PI 30:0

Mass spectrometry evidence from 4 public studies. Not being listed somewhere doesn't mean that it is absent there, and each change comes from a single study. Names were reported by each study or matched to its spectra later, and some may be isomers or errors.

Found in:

- hepatocytes (Homo sapiens) — 1 study
- brain (Mus musculus) — 1 study
- feces (Mus musculus) — 1 study
- small intestine (Mus musculus) — 1 study
- testis (Mus musculus) — 1 study
- basal ganglia (Mus musculus) — 1 study
- cerebellum (Mus musculus) — 1 study
- cerebral cortex (Mus musculus) — 1 study
- hippocampus (Mus musculus) — 1 study
- hypothalamus (Mus musculus) — 1 study
- medulla (Mus musculus) — 1 study
- midbrain (Mus musculus) — 1 study
- pons (Mus musculus) — 1 study
- thalamus (Mus musculus) — 1 study
- Neuro2A cells (Mus musculus) — 1 study

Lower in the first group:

- fatty acid-enriched medium vs untreated — cultured primary human hepatocytes — 3.3× (n=4)